Title: MTMR12 (Myotubularin-related protein 12) in Sus scrofa

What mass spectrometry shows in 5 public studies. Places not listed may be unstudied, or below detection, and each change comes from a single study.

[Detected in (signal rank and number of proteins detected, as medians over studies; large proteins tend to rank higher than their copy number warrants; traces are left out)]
- oocytes	rank 1100 of 1700 (1 study)
- cerebral cortex	rank 2300 of 4600 (1 study)
- endometrium	rank 3000 of 5100 (1 study)
- caudate nucleus	rank 3200 of 5100 (1 study)
- pituitary gland	rank 4000 of 6400 (1 study)
- lung	rank 4200 of 6100 (1 study)